Title: Germin-like protein subfamily 3 member 1 (GLP1), Arabidopsis thaliana

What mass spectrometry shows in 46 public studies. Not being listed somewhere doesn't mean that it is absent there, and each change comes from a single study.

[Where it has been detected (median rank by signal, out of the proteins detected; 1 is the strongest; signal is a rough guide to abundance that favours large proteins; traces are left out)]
- leaf — no. 130 of 2700 (10 studies, middle half 86 to 840)
- rosette — no. 200 of 3100 (4 studies, 140 to 380)
- shoot — no. 420 of 4100 (4 studies, 180 to 980)
- whole plant — no. 580 of 4600 (5 studies, 91 to 2300)
- seedling — no. 610 of 4300 (9 studies, middle half 270 to 740)
- root — no. 2000 of 5700 (6 studies, 210 to 3300)
- seed — no. 3900 of 7800 (1 study)

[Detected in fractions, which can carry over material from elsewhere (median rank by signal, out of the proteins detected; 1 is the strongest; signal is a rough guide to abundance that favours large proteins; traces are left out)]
- leaf, cell wall — no. 3 of 2300 (1 study)
- rosette, apoplast — no. 3 of 820 (1 study)
- leaf nuclei, nuclear extract — no. 5 of 1600 (1 study)
- inflorescence, nuclei-enriched extract — no. 84 of 3200 (1 study)
- leaf, membranes — no. 220 of 2600 (1 study)
- chloroplasts — no. 470 of 3700 (1 study)
- shoot, thylakoids — no. 450 of 2600 (1 study)

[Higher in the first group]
- YFP-AFP2 overexpression vs dwa1 dwa2 double mutant, both in dwa1 dwa2 background [dry seeds of Arabidopsis thaliana]: quantified only in YFP-AFP2 dwa1 dwa2 (n=3)
- 8 h high light vs normal light [leaves of 5-week-old Arabidopsis thaliana Col-0 plants]: 1.6-fold (n=4)
- 20 mM H2O2 (10 min) vs water control [rosettes of three-week-old Arabidopsis thaliana Col-0 plants]: 1.6-fold (n=5)

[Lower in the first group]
- cold (5 °C, 7 days) in the dark vs 20 °C at standard light, both with dexamethasone [leaves of hydroponically grown Arabidopsis thaliana plants carrying dexamethasone-inducible HvCKX2 (DEX:CKX)]: 2-fold
- G. diazotrophicus PAL5 volatiles (21 days) vs no volatiles [roots of Arabidopsis thaliana seedlings]: 1.6-fold (n=3)
- cold acclimation vs non-acclimated [apoplastic cell wall-associated proteins extracted with CaCl2 from rosettes of Arabidopsis thaliana accession Col-0]: 1.8-fold (n=4)
- imbibed (48 h) vs after-ripened seeds, monosomal fraction [seeds of Arabidopsis thaliana accession Cvi-0]: 3.7-fold (n=3)
- gun1-101 clpc1 double mutant (20 days) vs wild type (11 days) [seedlings of Arabidopsis thaliana Col-0]: 2.1-fold (n=3)
- var1-1 mutant vs wild type, under cold stress at 12 °C [whole Arabidopsis thaliana plants]: 1.6-fold (n=3)
- proUBQ10::sfGFP-MfnG (OMY-producing) vs wild type [shoots of 14-day-old Arabidopsis thaliana seedlings grown on MS Gelzan plates]: 2.1-fold (n=3)
- nitrogen starvation vs control with nitrogen [Arabidopsis thaliana Col-0 plants]: 7.1-fold (n=4)
- nitrogen starvation vs control with nitrogen, in atg5 knockout [Arabidopsis thaliana plants]: 12-fold (n=4)
- nitrogen starvation vs control with nitrogen, in atg7 knockout [Arabidopsis thaliana plants]: 9.5-fold (n=4)
- nitrogen starvation vs control with nitrogen, in atg8 nine-gene mutant [Arabidopsis thaliana plants]: 9.4-fold (n=4)

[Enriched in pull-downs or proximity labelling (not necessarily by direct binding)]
- GFP-FREE1 pull-down vs GFP alone [anti-GFP pull-downs from Arabidopsis thaliana seedlings]: quantified only in GFP-FREE1 (n=3)